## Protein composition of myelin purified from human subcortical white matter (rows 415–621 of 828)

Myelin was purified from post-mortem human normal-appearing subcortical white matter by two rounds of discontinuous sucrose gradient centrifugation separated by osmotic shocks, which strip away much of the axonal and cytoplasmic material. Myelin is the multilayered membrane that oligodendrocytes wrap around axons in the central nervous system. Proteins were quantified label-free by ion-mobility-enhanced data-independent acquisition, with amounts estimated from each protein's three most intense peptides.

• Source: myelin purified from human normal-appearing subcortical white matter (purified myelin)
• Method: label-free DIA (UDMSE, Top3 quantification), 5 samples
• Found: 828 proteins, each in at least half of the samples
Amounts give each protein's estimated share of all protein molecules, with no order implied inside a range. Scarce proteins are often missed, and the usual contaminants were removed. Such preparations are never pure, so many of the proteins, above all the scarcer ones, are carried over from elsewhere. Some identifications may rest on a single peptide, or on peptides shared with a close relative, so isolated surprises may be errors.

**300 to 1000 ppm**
• ACOT13, Acyl-coenzyme A thioesterase 13; annotated in: cytoplasm and cytosol
• AP2A2, AP-2 complex subunit alpha-2; annotated in: cell membrane and membrane
• AP2B1, AP-2 complex subunit beta; annotated in: cell membrane and membrane
• AQP4, Aquaporin-4; annotated in: cell membrane and basolateral cell membrane
• ATL1, Atlastin-1; annotated in: endoplasmic reticulum and Golgi
• CAMK2D, Calcium/calmodulin-dependent protein kinase type II subunit delta; annotated in: cell membrane and sarcolemma
• CAPZA1, F-actin-capping protein subunit alpha-1; annotated in: cytoplasm and cytoskeleton
• COMT, Catechol O-methyltransferase; annotated in: cytoplasm and cell membrane
• DCTN2, Dynactin subunit 2; annotated in: cytoplasm and cytoskeleton
• DLD, Dihydrolipoyl dehydrogenase, mitochondrial; annotated in: mitochondrion and nucleus
• DNAJC5, DnaJ homolog subfamily C member 5; annotated in: cytoplasm and cytosol
• FBXO2, F-box only protein 2; annotated in: cytoplasm and microsome membrane
• GAS7, Growth arrest-specific protein 7; annotated in: cytoplasm
• GLS, Glutaminase kidney isoform, mitochondrial; annotated in: mitochondrion and cytoplasm
• GNB4, Guanine nucleotide-binding protein subunit beta-4
• GNG10, Guanine nucleotide-binding protein G(I)/G(S)/G(O) subunit gamma-10; annotated in: cell membrane
• HADHA, Trifunctional enzyme subunit alpha, mitochondrial; annotated in: mitochondrion
• MYL6, Myosin light polypeptide 6
• NDUFB10, NADH dehydrogenase [ubiquinone] 1 beta subcomplex subunit 10; annotated in: mitochondrion
• NDUFV1, NADH dehydrogenase [ubiquinone] flavoprotein 1, mitochondrial; annotated in: mitochondrion
• NEGR1, Neuronal growth regulator 1; annotated in: cell membrane
• NIPSNAP1, Protein NipSnap homolog 1; annotated in: mitochondrion
• PPIB, Peptidyl-prolyl cis-trans isomerase B; annotated in: virion and endoplasmic reticulum
• PPP1CB, Serine/threonine-protein phosphatase PP1-beta catalytic subunit; annotated in: cytoplasm and nucleus
• PRKCA, Protein kinase C alpha type; annotated in: cytoplasm and cell membrane
• RALGAPA2, Ral GTPase-activating protein subunit alpha-2; annotated in: cytoplasm
• RAN, GTP-binding nuclear protein Ran; annotated in: nucleus and cytoplasm
• SLC25A12, Electrogenic aspartate/glutamate antiporter SLC25A12, mitochondrial; annotated in: mitochondrion
• STXBP3, Syntaxin-binding protein 3; annotated in: cytoplasm and cytosol
• SYP, Synaptophysin; annotated in: cytoplasmic vesicle and secretory vesicle

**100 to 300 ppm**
• ACTN1, Alpha-actinin-1; annotated in: cytoplasm and cytoskeleton
• ACTR1B, Beta-centractin; annotated in: cytoplasm and cytoskeleton
• ACTR2, Actin-related protein 2; annotated in: cytoplasm and cytoskeleton
• ACTR3, Actin-related protein 3; annotated in: cytoplasm and cytoskeleton
• ADAP1, Arf-GAP with dual PH domain-containing protein 1; annotated in: nucleus and cytoplasm
• ADD1, Alpha-adducin; annotated in: cytoplasm and cytoskeleton
• AK1, Adenylate kinase isoenzyme 1; annotated in: cytoplasm
• AK5, Adenylate kinase isoenzyme 5; annotated in: cytoplasm
• ALAD, Delta-aminolevulinic acid dehydratase; annotated in: cytoplasm and cytosol
• ALB, Albumin; annotated in: secreted
• ALCAM, CD166 antigen; annotated in: cell membrane and cell projection
• ANXA1, Annexin A1; annotated in: nucleus and cytoplasm
• ANXA11, Annexin A11; annotated in: cytoplasm and melanosome
• ARF5, ADP-ribosylation factor 5; annotated in: Golgi and cytoplasm
• ARF6, ADP-ribosylation factor 6; annotated in: cytoplasm and cytosol
• ARHGDIA, Rho GDP-dissociation inhibitor 1; annotated in: cytoplasm
• ARPC4, Actin-related protein 2/3 complex subunit 4; annotated in: cytoplasm and cytoskeleton
• ATP12A, Potassium-transporting ATPase alpha chain 2; annotated in: apical cell membrane
• ATP1A2, Sodium/potassium-transporting ATPase subunit alpha-2; annotated in: membrane and cell membrane
• ATP2A2, Sarcoplasmic/endoplasmic reticulum calcium ATPase 2; annotated in: endoplasmic reticulum and sarcoplasmic reticulum membrane
• ATP2B2, Plasma membrane calcium-transporting ATPase 2; annotated in: cell membrane and synapse
• ATP2B4, Plasma membrane calcium-transporting ATPase 4; annotated in: cell membrane and cell projection
• ATP5F1D, ATP synthase F(1) complex subunit delta, mitochondrial; annotated in: mitochondrion
• ATP5MK, ATP synthase F(0) complex subunit k, mitochondrial; annotated in: mitochondrion
• ATP6V1G2, V-type proton ATPase subunit G 2; annotated in: melanosome and cytoplasmic vesicle
• ATP6V1H, V-type proton ATPase subunit H; annotated in: cytoplasmic vesicle and clathrin-coated vesicle membrane
• CALR, Calreticulin; annotated in: endoplasmic reticulum and cytoplasm
• CARNS1, Carnosine synthase 1
• CAT, Catalase; annotated in: peroxisome
• CBR3, Carbonyl reductase [NADPH] 3; annotated in: cytoplasm
• CCT2, T-complex protein 1 subunit beta; annotated in: cytoplasm
• CCT3, T-complex protein 1 subunit gamma; annotated in: cytoplasm
• CCT4, T-complex protein 1 subunit delta; annotated in: cytoplasm and melanosome
• CCT5, T-complex protein 1 subunit epsilon; annotated in: cytoplasm and cytoskeleton
• CCT6A, T-complex protein 1 subunit zeta; annotated in: cytoplasm
• CCT7, T-complex protein 1 subunit eta; annotated in: cytoplasm
• CD82, CD82 antigen; annotated in: cell membrane and cytoplasmic vesicle
• CDK5, Cyclin-dependent kinase 5; annotated in: cytoplasm and nucleus
• CHMP6, Charged multivesicular body protein 6; annotated in: endomembrane system and endosome membrane
• CLDND1, Claudin domain-containing protein 1; annotated in: cell junction and tight junction
• CLEC2L, C-type lectin domain family 2 member L; annotated in: membrane
• CLTCL1, Clathrin heavy chain 2; annotated in: cytoplasmic vesicle membrane and membrane
• COX5A, Cytochrome c oxidase subunit 5A, mitochondrial; annotated in: mitochondrion
• COX7A2, Cytochrome c oxidase subunit 7A2, mitochondrial; annotated in: mitochondrion
• CPM, Carboxypeptidase M; annotated in: cell membrane
• CRYZ, Quinone oxidoreductase; annotated in: cytoplasm
• CTNNB1, Catenin beta-1; annotated in: cytoplasm and nucleus
• CYB5B, Cytochrome b5 type B; annotated in: mitochondrion
• CYRIB, CYFIP-related Rac1 interactor B; annotated in: membrane and mitochondrion
• DCTN1, Dynactin subunit 1; annotated in: cytoplasm and cytoskeleton
• DDAH2, Putative hydrolase DDAH2; annotated in: cytoplasm and mitochondrion
• DDX1, ATP-dependent RNA helicase DDX1; annotated in: nucleus and cytoplasm
• DLAT, Dihydrolipoyllysine-residue acetyltransferase component of pyruvate dehydrogenase complex, mitochondrial; annotated in: mitochondrion
• DLST, Dihydrolipoyllysine-residue succinyltransferase component of 2-oxoglutarate dehydrogenase complex, mitochondrial; annotated in: mitochondrion and nucleus
• DNAJA2, DnaJ homolog subfamily A member 2; annotated in: membrane
• DNAJC6, Auxilin; annotated in: cytoplasmic vesicle and clathrin-coated vesicle
• DPYSL3, Dihydropyrimidinase-related protein 3; annotated in: cytoplasm and cell projection
• DYNC1I1, Cytoplasmic dynein 1 intermediate chain 1; annotated in: cytoplasm and chromosome
• DYNC1I2, Cytoplasmic dynein 1 intermediate chain 2; annotated in: cytoplasm and cytoskeleton
• EPHX1, Epoxide hydrolase 1; annotated in: microsome membrane and endoplasmic reticulum
• FABP5, Fatty acid-binding protein 5; annotated in: cytoplasm and nucleus
• FGG, Fibrinogen gamma chain; annotated in: secreted
• FIS1, Mitochondrial fission 1 protein; annotated in: mitochondrion and peroxisome
• FLOT1, Flotillin-1; annotated in: cell membrane and endosome
• FLOT2, Flotillin-2; annotated in: cell membrane and membrane
• FOLH1, Glutamate carboxypeptidase 2; annotated in: cell membrane and cytoplasm
• FTL, Ferritin light chain; annotated in: cytoplasmic vesicle and autophagosome
• FYN, Tyrosine-protein kinase Fyn; annotated in: cytoplasm and nucleus
• GDAP1, Ganglioside-induced differentiation-associated protein 1; annotated in: mitochondrion and cytoplasm
• GJA1, Gap junction alpha-1 protein; annotated in: cell membrane and cell junction
• GNG12, Guanine nucleotide-binding protein G(I)/G(S)/G(O) subunit gamma-12; annotated in: cell membrane
• GNG3, Guanine nucleotide-binding protein G(I)/G(S)/G(O) subunit gamma-3; annotated in: cell membrane
• GOLGA7, Golgin subfamily A member 7; annotated in: Golgi
• GOT1, Aspartate aminotransferase, cytoplasmic; annotated in: cytoplasm
• GPRC5B, G-protein coupled receptor family C group 5 member B; annotated in: cell membrane and cytoplasmic vesicle membrane
• GSTP1, Glutathione S-transferase P; annotated in: cytoplasm and mitochondrion
• H1-6, Histone H1t; annotated in: nucleus and chromosome
• HADHB, Trifunctional enzyme subunit beta, mitochondrial; annotated in: mitochondrion and endoplasmic reticulum
• HINT3, Adenosine 5'-monophosphoramidase HINT3; annotated in: cytoplasm and nucleus
• HMOX2, Heme oxygenase 2; annotated in: microsome membrane and endoplasmic reticulum
• HRAS, GTPase HRas; annotated in: cell membrane and Golgi
• HSPA5, Endoplasmic reticulum chaperone BiP; annotated in: endoplasmic reticulum and melanosome
• IDH3A, Isocitrate dehydrogenase [NAD] subunit alpha, mitochondrial; annotated in: mitochondrion
• IDH3B, Isocitrate dehydrogenase [NAD] subunit beta, mitochondrial; annotated in: mitochondrion
• IDH3G, Isocitrate dehydrogenase [NAD] subunit gamma, mitochondrial; annotated in: mitochondrion
• IGHG4, Immunoglobulin heavy constant gamma 4; annotated in: secreted and cell membrane
• KIF5B, Kinesin-1 heavy chain; annotated in: cytoplasm and cytoskeleton
• LEPROTL1, Leptin receptor overlapping transcript-like 1; annotated in: membrane
• LGALS1, Galectin-1; annotated in: secreted and extracellular space
• LIPE, Hormone-sensitive lipase; annotated in: cell membrane and membrane
• LY6H, Lymphocyte antigen 6H; annotated in: cell membrane
• MAP4, Microtubule-associated protein 4; annotated in: cytoplasm and cytoskeleton
• MAP6, Microtubule-associated protein 6; annotated in: cytoplasm and cytoskeleton
• MAPRE1, Microtubule-associated protein RP/EB family member 1; annotated in: cytoplasm and cytoskeleton
• MAPRE3, Microtubule-associated protein RP/EB family member 3; annotated in: cytoplasm and cytoskeleton
• MARCKS, Myristoylated alanine-rich C-kinase substrate; annotated in: cell membrane and cytoplasm
• MARCKSL1, MARCKS-related protein; annotated in: cytoplasm and cytoskeleton
• MBLAC2, Acyl-coenzyme A thioesterase MBLAC2; annotated in: endoplasmic reticulum and cell membrane
• MPP2, MAGUK p55 subfamily member 2; annotated in: cytoplasm and cytoskeleton
• MTCH2, Mitochondrial carrier homolog 2; annotated in: mitochondrion
• MVP, Major vault protein; annotated in: cytoplasm and nucleus
• MYH14, Myosin-14
• MYO18A, Unconventional myosin-XVIIIa; annotated in: Golgi and cytoplasm
• MYO5B, Unconventional myosin-Vb; annotated in: cytoplasm
• NAPG, Gamma-soluble NSF attachment protein; annotated in: membrane and Golgi
• NCALD, Neurocalcin-delta
• NCAM2, Neural cell adhesion molecule 2; annotated in: cell membrane
• NDRG4, Protein NDRG4; annotated in: cytoplasm and cytosol
• NDUFA10, NADH dehydrogenase [ubiquinone] 1 alpha subcomplex subunit 10, mitochondrial; annotated in: mitochondrion
• NDUFA12, NADH dehydrogenase [ubiquinone] 1 alpha subcomplex subunit 12; annotated in: mitochondrion
• NDUFA13, NADH dehydrogenase [ubiquinone] 1 alpha subcomplex subunit 13; annotated in: mitochondrion and nucleus
• NDUFA9, NADH dehydrogenase [ubiquinone] 1 alpha subcomplex subunit 9, mitochondrial; annotated in: mitochondrion
• NDUFB11, NADH dehydrogenase [ubiquinone] 1 beta subcomplex subunit 11, mitochondrial; annotated in: mitochondrion
• NDUFB7, NADH dehydrogenase [ubiquinone] 1 beta subcomplex subunit 7; annotated in: mitochondrion
• NDUFB9, NADH dehydrogenase [ubiquinone] 1 beta subcomplex subunit 9; annotated in: mitochondrion
• NDUFS2, NADH dehydrogenase [ubiquinone] iron-sulfur protein 2, mitochondrial; annotated in: mitochondrion
• NDUFS5, NADH dehydrogenase [ubiquinone] iron-sulfur protein 5; annotated in: mitochondrion
• NDUFS8, NADH dehydrogenase [ubiquinone] iron-sulfur protein 8, mitochondrial; annotated in: mitochondrion
• NECTIN1, Nectin-1; annotated in: cell membrane and cell junction
• NIPSNAP2, Protein NipSnap homolog 2; annotated in: mitochondrion
• NPTN, Neuroplastin; annotated in: cell membrane and postsynaptic density
• NTM, Neurotrimin; annotated in: cell membrane
• NWD1, NACHT domain- and WD repeat-containing protein 1; annotated in: cytoplasm and cytosol
• OGDH, 2-oxoglutarate dehydrogenase complex component E1; annotated in: mitochondrion and nucleus
• OPCML, Opioid-binding protein/cell adhesion molecule; annotated in: cell membrane
• PARK7, Parkinson disease protein 7; annotated in: cell membrane and cytoplasm
• PCBP1, Poly(rC)-binding protein 1; annotated in: nucleus and cytoplasm
• PCMT1, Protein-L-isoaspartate(D-aspartate) O-methyltransferase; annotated in: cytoplasm and cytosol
• PDHA1, Pyruvate dehydrogenase E1 component subunit alpha, somatic form, mitochondrial; annotated in: mitochondrion
• PDXK, Pyridoxal kinase; annotated in: cytoplasm and cytosol
• PFN2, Profilin-2; annotated in: cytoplasm and cytoskeleton
• PHLDA3, Pleckstrin homology-like domain family A member 3; annotated in: cytoplasm and membrane
• PLAAT3, Phospholipase A and acyltransferase 3; annotated in: cell membrane and cytoplasm
• PRDX5, Peroxiredoxin-5, mitochondrial; annotated in: mitochondrion and cytoplasm
• PRDX6, Peroxiredoxin-6; annotated in: cytoplasm and lysosome
• PRPH, Peripherin; annotated in: cytoplasm and cytoskeleton
• PSAP, Prosaposin; annotated in: lysosome and secreted
• PSAT1, Phosphoserine aminotransferase
• PTP4A2, Protein tyrosine phosphatase type IVA 2; annotated in: cell membrane and early endosome
• RAB18, Ras-related protein Rab-18; annotated in: endoplasmic reticulum and Golgi
• RAB21, Ras-related protein Rab-21; annotated in: endoplasmic reticulum and Golgi
• RAB35, Ras-related protein Rab-35; annotated in: cell membrane and membrane
• RAB4B, Ras-related protein Rab-4B; annotated in: cell membrane and early endosome membrane
• RAB5A, Ras-related protein Rab-5A; annotated in: cell membrane and early endosome membrane
• RAB8B, Ras-related protein Rab-8B; annotated in: cell membrane and cytoplasmic vesicle
• RALB, Ras-related protein Ral-B; annotated in: cell membrane and midbody
• RNH1, Ribonuclease inhibitor; annotated in: cytoplasm and nucleus
• RPS20, Small ribosomal subunit protein uS10; annotated in: cytoplasm
• RUFY2, RUN and FYVE domain-containing protein 2; annotated in: nucleus
• S1PR5, Sphingosine 1-phosphate receptor 5; annotated in: cell membrane
• SCCPDH, Saccharopine dehydrogenase-like oxidoreductase
• SDHA, Succinate dehydrogenase [ubiquinone] flavoprotein subunit, mitochondrial; annotated in: mitochondrion
• SEC22B, Vesicle-trafficking protein SEC22b; annotated in: endoplasmic reticulum and Golgi
• SFXN1, Sideroflexin-1; annotated in: mitochondrion
• SIRPB1, Signal-regulatory protein beta-1 isoform 3; annotated in: membrane
• SLC25A22, Mitochondrial glutamate carrier 1; annotated in: mitochondrion
• SLC3A2, Amino acid transporter heavy chain SLC3A2; annotated in: apical cell membrane and cell membrane
• SRP68, Signal recognition particle subunit SRP68; annotated in: cytoplasm and nucleus
• ST13, Hsc70-interacting protein; annotated in: cytoplasm
• STX7, Syntaxin-7; annotated in: early endosome membrane
• SUCLA2, Succinate--CoA ligase [ADP-forming] subunit beta, mitochondrial; annotated in: mitochondrion
• SUCLG1, Succinate--CoA ligase [ADP/GDP-forming] subunit alpha, mitochondrial; annotated in: mitochondrion
• SYN1, Synapsin-1; annotated in: synapse and Golgi
• SYNGR2, Synaptogyrin-2; annotated in: cytoplasmic vesicle membrane and cytoplasmic vesicle
• SYPL1, Synaptophysin-like protein 1; annotated in: cytoplasmic vesicle membrane and melanosome
• TBCB, Tubulin-folding cofactor B; annotated in: cytoplasm and cytoskeleton
• TCP1, T-complex protein 1 subunit alpha; annotated in: cytoplasm and cytosol
• TJP2, Tight junction protein 2; annotated in: cell junction and adherens junction
• TMEM222, Transmembrane protein 222; annotated in: membrane and cell projection
• TPP1, Tripeptidyl-peptidase 1; annotated in: lysosome and melanosome
• UBE2D3, Ubiquitin-conjugating enzyme E2 D3; annotated in: cell membrane and endosome membrane
• UBXN6, UBX domain-containing protein 6; annotated in: cytoplasm and cytosol
• UQCRB, Cytochrome b-c1 complex subunit 7; annotated in: mitochondrion
• VAPB, Vesicle-associated membrane protein-associated protein B/C; annotated in: endoplasmic reticulum
• WDR1, WD repeat-containing protein 1; annotated in: cytoplasm and cytoskeleton
• YWHAH, 14-3-3 protein eta
• ZDHHC20, Palmitoyltransferase ZDHHC20; annotated in: Golgi and cell membrane